Title: CTSH, Pro-cathepsin H in Homo sapiens (entries 1 to 272 of 545)

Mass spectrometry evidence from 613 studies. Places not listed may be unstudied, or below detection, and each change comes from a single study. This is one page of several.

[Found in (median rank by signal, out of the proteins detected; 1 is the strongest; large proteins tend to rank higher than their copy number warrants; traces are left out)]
- sweat: rank 42 of 920 (2 studies, 40 to 45)
- stratum corneum: rank 170 of 1800 (2 studies, 74 to 260)
- alveolar type 2 epithelial cells: rank 200 of 2600 (1 study)
- microglia: rank 420 of 7200 (1 study)
- bronchoalveolar lavage fluid: rank 220 of 1800 (5 studies, 130 to 790)
- macrophages: rank 350 of 3900 (1 study)
- uterine fluid: rank 270 of 2400 (1 study)
- lymph node: rank 250 of 2000 (1 study)
- feces: rank 150 of 610 (1 study)
- circulating osteoprogenitor cells: rank 320 of 2900 (1 study)
- iPSC-derived microglia: rank 420 of 4800 (4 studies, 200 to 910)
- ARPE-19 cells: rank 500 of 6600 (2 studies, 100 to 900)
- myotubes: rank 540 of 4800 (1 study)
- lens capsule: rank 220 of 680 (2 studies, 200 to 230)
- HMy2.C1R cells: rank 740 of 7700 (1 study)
- epithelium overlying fibroblastic foci: rank 430 of 2500 (1 study)
- intermediate monocytes: rank 560 of 4100 (1 study)
- kidney cortex: rank 630 of 4600 (2 studies, 530 to 720)
- urine: rank 300 of 1000 (12 studies, middle half 230 to 360)
- air-liquid interface bronchial epithelial cultures (Homo sapiens with Rhinovirus C): rank 420 of 1900 (1 study)
- sputum: rank 360 of 1400 (4 studies, 180 to 1000)
- monocyte-derived macrophages: rank 600 of 3900 (10 studies, middle half 440 to 680)
- urothelial cells: rank 840 of 7500 (1 study)
- lung: rank 580 of 3400 (9 studies, middle half 470 to 1200)
- urothelial cells (Homo sapiens with BK polyomavirus): rank 880 of 7500 (1 study)
- tear fluid: rank 530 of 2700 (6 studies, 300 to 1000)
- nasal epithelium ALI culture: rank 670 of 4300 (1 study)
- Calu-3 cells: rank 890 of 7400 (2 studies, 880 to 900)
- A431 cells: rank 970 of 7900 (3 studies, 730 to 1800)
- semen: rank 290 of 720 (1 study)
- intestinal epithelial cell monolayers: rank 810 of 5500 (1 study)
- Capan-2 cells: rank 660 of 3600 (2 studies, 580 to 730)
- kidney: rank 630 of 3100 (8 studies, middle half 290 to 960)
- nasal epithelium ALI culture (Homo sapiens with Severe acute respiratory syndrome coronavirus 2): rank 780 of 4300 (1 study)
- intestinal organoid monolayers (Homo sapiens with microbial community): rank 950 of 6300 (1 study)
- LP-1 cells: rank 1100 of 8100 (1 study)
- cerebrospinal fluid: rank 360 of 870 (21 studies, middle half 310 to 410)
- aqueous humor: rank 410 of 1100 (3 studies, 370 to 420)
- chronic lymphocytic leukemia cells: rank 770 of 3800 (3 studies, 560 to 1500)
- pancreatic tumor: rank 900 of 5100 (4 studies, 600 to 1800)
- pancreatic ductal adenocarcinoma xenograft (Homo sapiens with Mus musculus): rank 680 of 2800 (1 study)
- liver metastasis: rank 1100 of 7000 (1 study)
- lung alveoli: rank 530 of 1700 (1 study)
- bronchial epithelial cells: rank 800 of 3700 (1 study)
- iPSC-derived macrophages: rank 920 of 4500 (4 studies, 180 to 1700)
- nasal secretions: rank 520 of 1400 (1 study)
- RT-112 cells: rank 710 of 2600 (1 study)
- urinary bladder: rank 790 of 3100 (2 studies, 530 to 1100)
- monocytes (Homo sapiens with Zika virus): rank 760 of 2800 (1 study)
- retinal pigment epithelium: rank 1200 of 7100 (1 study)
- metastatic tumor: rank 680 of 2100 (1 study)
- lung tumor: rank 1200 of 5700 (4 studies, 770 to 1600)
- prostate tumor orthograft (Homo sapiens with Mus musculus): rank 800 of 2700 (1 study)
- monocytes: rank 870 of 2900 (4 studies, 710 to 1900)
- HepAD38 cells: rank 1100 of 4400 (1 study)
- monocyte-derived dendritic cells: rank 760 of 2100 (1 study)
- enteroids: rank 1300 of 6300 (1 study)
- prostate cancer organoids: rank 1400 of 7100 (1 study)
- alveoli: rank 630 of 1400 (1 study)
- peripheral blood mononuclear cells: rank 1300 of 5500 (4 studies, 860 to 3700)
- B cells: rank 1200 of 4900 (2 studies, 950 to 1500)
- lymph node perfusate: rank 670 of 1500 (1 study)
- blood serum: rank 640 of 1300 (1 study)
- fibroblastic foci: rank 810 of 2000 (2 studies, 760 to 870)
- SD-1 cells: rank 1400 of 5700 (1 study)
- mature monocyte-derived dendritic cells: rank 1100 of 3800 (1 study)
- LNCaP cells: rank 1400 of 6000 (7 studies, 1100 to 2900)
- MEG-01 cells: rank 1600 of 7300 (2 studies, 680 to 2500)
- Calu-3 cells (Homo sapiens with Severe acute respiratory syndrome coronavirus 2): rank 1600 of 7400 (4 studies, 980 to 2000)
- honeycomb cyst airway: rank 1100 of 3500 (1 study)
- seminal vesicle: rank 800 of 1800 (1 study)
- small airway: rank 970 of 2600 (1 study)
- CD4+ CAR-T cells: rank 1400 of 5100 (1 study)
- monocyte-derived mature dendritic cells: rank 1200 of 3900 (1 study)
- tonsil: rank 1200 of 3600 (2 studies, 1100 to 1200)
- bone marrow plasma cells: rank 1000 of 2800 (1 study)
- T cells: rank 1200 of 4200 (2 studies, 1200 to 1300)
- jejunal enteroids: rank 1600 of 6700 (1 study)
- monocyte-derived mature dendritic cells (Homo sapiens with Human alphaherpesvirus 1): rank 1200 of 3900 (1 study)
- C3A cells: rank 1200 of 3400 (1 study)
- mature monocyte-derived dendritic cells (Homo sapiens with human herpesvirus 1): rank 1200 of 3800 (1 study)
- organotypic epidermis: rank 1600 of 6700 (1 study)
- thyroid gland: rank 1300 of 4100 (2 studies, 1100 to 1400)
- MUTZ-3 cells: rank 1300 of 4200 (1 study)
- head and neck squamous cell carcinoma tumor: rank 1900 of 9200 (1 study)
- THP-1 macrophages: rank 1300 of 4300 (4 studies, 720 to 2400)
- choroid plexus organoids: rank 1600 of 6300 (1 study)
- adrenal gland: rank 1600 of 6300 (3 studies, 1100 to 4000)
- induced hepatocytes: rank 1600 of 5900 (1 study)
- thrombus: rank 980 of 2300 (1 study)
- urothelial tumoroids: rank 1300 of 3800 (1 study)
- HaCaT cells: rank 1300 of 3900 (7 studies, 300 to 3100)
- urothelial tumor cells: rank 1300 of 3700 (1 study)
- skin: rank 1300 of 3600 (8 studies, middle half 840 to 1800)
- trophoblast stem cells: rank 1500 of 5200 (2 studies, 1300 to 1800)
- primary hepatocytes: rank 1600 of 5400 (2 studies, 1400 to 1800)
- prostate cancer cells: rank 2000 of 8400 (2 studies, 1500 to 2500)
- 3D intestinal model: rank 720 of 1100 (1 study)
- colon organoids: rank 1300 of 3300 (3 studies, 400 to 4800)
- hepatocyte-like cells: rank 1300 of 3300 (1 study)
- pancreatic duct-like organoids: rank 1600 of 5200 (2 studies, 1400 to 1800)
- kidney tubulointerstitium: rank 1800 of 6800 (1 study)
- peripheral blood AML blasts: rank 1700 of 5500 (1 study)
- colorectal tumor: rank 1400 of 4000 (5 studies, 1300 to 3100)
- blood neutrophils: rank 1300 of 3500 (10 studies, middle half 990 to 1800)
- craniopharyngioma: rank 1700 of 5300 (1 study)
- dermal interstitial fluid: rank 830 of 1300 (1 study)
- kidney tubules: rank 1600 of 5000 (1 study)
- thyroid: rank 1000 of 1900 (2 studies, 830 to 1200)
- jejunal enterocytes: rank 1900 of 6200 (1 study)
- upper respiratory tract swabs (Homo sapiens with Severe acute respiratory syndrome coronavirus 2): rank 830 of 1200 (1 study)
- low-grade serous ovarian carcinoma cell lines: rank 1800 of 5500 (1 study)
- carotid atherosclerotic plaque: rank 1300 of 3000 (2 studies, 1100 to 1600)
- monocyte-derived mature dendritic cells (Homo sapiens with Human alphaherpesvirus 2): rank 1500 of 3900 (1 study)
- epidermis of skin equivalent: rank 1500 of 3700 (1 study)
- hepatocyte spheroids: rank 1400 of 3200 (3 studies, 1300 to 1500)
- ovarian tumor: rank 2100 of 7300 (3 studies, 1700 to 2400)
- amnion: rank 1200 of 2100 (1 study)
- anterior lens capsule: rank 1900 of 5500 (1 study)
- ABC-1 cells: rank 1500 of 3300 (1 study)
- mature monocyte-derived dendritic cells (Homo sapiens with human herpesvirus 2): rank 1600 of 3800 (1 study)
- HepG2 cells: rank 2100 of 6700 (17 studies, middle half 1400 to 2500)
- liver: rank 1800 of 4800 (18 studies, middle half 1400 to 2100)
- heart: rank 1700 of 4200 (1 study)
- amniotic fluid: rank 1100 of 1700 (2 studies)
- neutrophils: rank 1400 of 2900 (5 studies, 290 to 2200)
- HaCaT cells (Homo sapiens with Human alphaherpesvirus 1): rank 2000 of 5800 (1 study)
- carotid artery: rank 1200 of 2200 (1 study)
- LS1034 cells: rank 2300 of 7900 (1 study)
- gastric tumor stroma: rank 1000 of 1500 (1 study)
- Caco-2 cells (Homo sapiens with Severe acute respiratory syndrome coronavirus 2): rank 2100 of 6300 (2 studies, 1900 to 2300)
- metastatic pancreatic ductal adenocarcinoma tumor: rank 2200 of 7000 (1 study)
- CD4+CCR6+ T cells: rank 1900 of 5000 (1 study)
- bile: rank 1200 of 2000 (2 studies)
- naive B cells: rank 1500 of 3300 (2 studies, 990 to 2100)
- iPSC-derived retinal pigment epithelium: rank 2300 of 7600 (1 study)
- mammary epithelial and breast cancer cell lines: rank 1700 of 4300 (1 study)
- mammary xenograft tumor (Homo sapiens with Mus musculus): rank 2400 of 8100 (1 study)
- pancreatic cancer cell lines: rank 1600 of 3500 (1 study)
- prostate: rank 1400 of 2500 (3 studies, 1200 to 1900)
- patient-derived tumoroids: rank 2200 of 6600 (1 study)
- pleura: rank 2100 of 5500 (1 study)
- sperm: rank 1900 of 4500 (6 studies, 1300 to 2100)
- tumor: rank 2200 of 6200 (1 study)
- colon: rank 1900 of 4800 (3 studies, 1800 to 3100)
- NUGC-4 cells: rank 1400 of 2300 (1 study)
- ascending colon: rank 1300 of 2300 (1 study)
- HT-29 cells: rank 2500 of 8000 (4 studies, 1100 to 2900)
- thoracic aorta: rank 2400 of 6800 (1 study)
- HCC1937 cells: rank 1800 of 4100 (1 study)
- OCI-AML5 cells: rank 2200 of 5900 (1 study)
- sonicate fluid: rank 1500 of 2700 (1 study)
- myocardium: rank 2300 of 6000 (1 study)
- AML blasts: rank 2200 of 5800 (2 studies, 2000 to 2500)
- cervical squamous cell carcinoma cells: rank 2300 of 6300 (1 study)
- hepatocytes: rank 1800 of 3500 (7 studies, 860 to 2200)
- peripheral blood leukemia cells: rank 2200 of 5600 (3 studies, 1800 to 2500)
- cerebral cortex: rank 2400 of 6200 (2 studies, 1900 to 2800)
- activated CD4+ T cells: rank 1800 of 3400 (1 study)
- meninges: rank 1500 of 2400 (1 study)
- Caco-2 cells: rank 2200 of 5200 (3 studies, 2200 to 3000)
- pancreatic islets: rank 2000 of 4100 (2 studies, 1900 to 2100)
- HPAF-II cells: rank 1800 of 3400 (2 studies, 1200 to 2400)
- acute myeloid leukemia cells: rank 2000 of 4300 (1 study)
- stem cell-derived islets: rank 2100 of 4700 (1 study)
- lymphoblastoid cells: rank 1900 of 3600 (2 studies, 1700 to 2100)
- CD34+ hematopoietic stem/progenitor cells: rank 2600 of 7000 (1 study)
- BT-20 cells: rank 2500 of 6000 (2 studies, 1600 to 3400)
- EBC-1 cells: rank 2700 of 7100 (1 study)
- SK-MEL-28 cells: rank 3300 of 11000 (1 study)
- olfactory bulb: rank 1900 of 3300 (1 study)
- jejunal mucosa: rank 2600 of 6400 (1 study)
- A-498 cells: rank 2800 of 7400 (1 study)
- hepatic progenitor cells: rank 1900 of 3400 (1 study)
- K029A cells: rank 2600 of 6600 (1 study)
- breast: rank 2800 of 7300 (1 study)
- SCC-25 cells: rank 1900 of 3300 (1 study)
- LNCaP AI cells: rank 2700 of 6700 (1 study)
- PANC-1 cells: rank 2800 of 7200 (4 studies, 2700 to 4400)
- germinal vesicle oocytes: rank 2600 of 6000 (1 study)
- U937 cells: rank 2500 of 5400 (6 studies, 1400 to 4200)
- breast tumor: rank 2200 of 4000 (4 studies, 1800 to 3600)
- NB4 cells: rank 2400 of 4900 (2 studies, 2100 to 2700)
- dentate gyrus: rank 2400 of 4900 (1 study)
- 22Rv1 cells: rank 2600 of 5800 (2 studies, 1800 to 3400)
- SW1990 cells: rank 2900 of 7000 (1 study)
- white matter: rank 2500 of 5200 (2 studies, 1700 to 3300)
- MDA-MB-415 cells: rank 2200 of 4000 (1 study)
- skin organoid epidermis: rank 2900 of 7100 (1 study)
- colon mucosa: rank 2300 of 4200 (3 studies, 1900 to 2300)
- colorectal cancer organoids: rank 2700 of 6200 (3 studies, 550 to 3000)
- synovial membrane: rank 2900 of 7000 (1 study)
- T2 cells: rank 2400 of 4700 (1 study)
- pancreatic stroma: rank 2600 of 5300 (1 study)
- mitral valve: rank 1900 of 3000 (1 study)
- bile duct: rank 2400 of 4600 (1 study)
- frontal cortex: rank 2300 of 4200 (2 studies, 1000 to 3600)
- exocrine pancreas parenchyma: rank 2700 of 5900 (1 study)
- melanoma: rank 3100 of 7300 (3 studies, 2700 to 5000)
- pancreas: rank 2900 of 6300 (2 studies, 2100 to 3600)
- memory T cells: rank 2700 of 5500 (1 study)
- CD8+ CAR-T cells: rank 2900 of 6400 (1 study)
- 3D bone model: rank 2100 of 3300 (1 study)
- iPSC-derived astrocytes: rank 2700 of 5200 (1 study)
- HPAC cells: rank 2300 of 4100 (2 studies, 1200 to 3500)
- LS180 cells: rank 3800 of 11000 (1 study)
- K562 cells: rank 3100 of 6900 (15 studies, middle half 2700 to 3200)
- THP-1 cells: rank 2900 of 6000 (9 studies, middle half 2400 to 3300)
- JSQ-3 cells: rank 2100 of 3300 (1 study)
- NCI-H292 cells: rank 2900 of 6000 (1 study)
- SNU-C5 cells (Homo sapiens with Escherichia coli): rank 3600 of 9100 (1 study)
- left ventricle: rank 2900 of 6100 (2 studies, 2700 to 3100)
- pancreatic stellate cells: rank 2500 of 4200 (1 study)
- esophagus: rank 2900 of 5900 (2 studies, 2400 to 3400)
- UPMM3 cells: rank 2200 of 3200 (1 study)
- vertebra: rank 2900 of 5700 (1 study)
- cerebellum: rank 2400 of 3800 (1 study)
- rectal cancer: rank 2400 of 4000 (1 study)
- A431/CCKBR cells: rank 2300 of 3500 (1 study)
- Huh7 cells (Homo sapiens with Severe acute respiratory syndrome coronavirus 2): rank 2500 of 4200 (1 study)
- AGS cells: rank 2800 of 5300 (3 studies, 2600 to 5000)
- gastric cancer cell lines: rank 3400 of 7500 (1 study)
- SNU-C5 cells: rank 3500 of 8000 (1 study)
- BxPC-3 cells: rank 2300 of 3400 (2 studies)
- PC-3 cells: rank 3200 of 6400 (5 studies, 1100 to 5400)
- olfactory mucosa: rank 2300 of 3300 (1 study)
- femoral artery: rank 2400 of 3600 (1 study)
- heart left ventricle: rank 3300 of 6800 (2 studies, 3100 to 3400)
- KYSE-270 cells: rank 3700 of 8300 (1 study)
- liver endothelial cells: rank 3700 of 8400 (1 study)
- right atrium: rank 3000 of 5300 (1 study)
- iPSC-derived cardiomyocytes: rank 3900 of 8800 (2 studies, 2900 to 4900)
- VL-17A cells: rank 3300 of 6100 (1 study)
- renal proximal tubular epithelial cells: rank 3700 of 7500 (1 study)
- stem cell-derived cardiomyocyte aggregates: rank 2700 of 4000 (1 study)
- cortical organoids: rank 3000 of 4800 (1 study)
- cancer cell lines: rank 3500 of 6600 (1 study)
- skull: rank 3100 of 5100 (1 study)
- hippocampus: rank 2800 of 4100 (1 study)
- naive T cells: rank 3200 of 5400 (1 study)
- left atrium: rank 3200 of 5300 (1 study)
- OPM-2 cells: rank 4000 of 8100 (1 study)
- iPSC-derived astrocytes (Homo sapiens with JC polyomavirus): rank 3900 of 7600 (1 study)
- renal proximal tubular epithelial cells (Homo sapiens with BK polyomavirus): rank 3900 of 7500 (1 study)
- MCF7 and T47D cells: rank 3800 of 7400 (1 study)
- lentoid bodies: rank 4200 of 8700 (1 study)
- SK-MEL-2 cells: rank 3700 of 6600 (1 study)
- U1 cells (Homo sapiens with Human immunodeficiency virus 1): rank 3600 of 6400 (1 study)
- MCF10A cells: rank 3900 of 7300 (4 studies, 2700 to 5000)
- T-ALL cells: rank 4000 of 7500 (1 study)
- DLD-1 cells: rank 4500 of 9300 (2 studies, 4300 to 4700)
- MOLM-13 cells: rank 4000 of 7600 (2 studies, 3500 to 4600)
- A549 cells: rank 4000 of 7400 (3 studies, 2400 to 5200)
- AsPC-1 cells: rank 3800 of 6700 (1 study)
- Huh7 cells (Homo sapiens with MERS coronavirus): rank 3900 of 6900 (1 study)
- hESC-derived organoids: rank 4000 of 7200 (1 study)
- transplanted colon organoids: rank 3200 of 4700 (1 study)
- MM6 cells: rank 3600 of 5900 (1 study)
- interventricular septum: rank 3500 of 5400 (1 study)
- SET-2 cells: rank 3700 of 5900 (1 study)
- UT-7 cells: rank 3700 of 5900 (1 study)
- MCF-7 cells: rank 4000 of 6800 (12 studies, middle half 2400 to 5200)
- dermal microvascular endothelial cells: rank 3900 of 6500 (1 study)
- SW1463 cells: rank 4500 of 8600 (1 study)
- HEK293T cells: rank 4500 of 8500 (7 studies, 3600 to 6600)
- MDA-MB-231 cells: rank 4700 of 9400 (3 studies, 4200 to 4900)
- mobilized peripheral blood CD34+ cells: rank 4500 of 8300 (1 study)
- synovial fibroblasts: rank 3800 of 6000 (1 study)
- iPSC-derived dopaminergic neurons: rank 4600 of 8800 (1 study)
- induced pluripotent stem cells: rank 4600 of 8700 (2 studies, 3800 to 5400)
- SU.86.86 cells: rank 4400 of 7900 (1 study)
- blood outgrowth endothelial cells: rank 4500 of 8300 (1 study)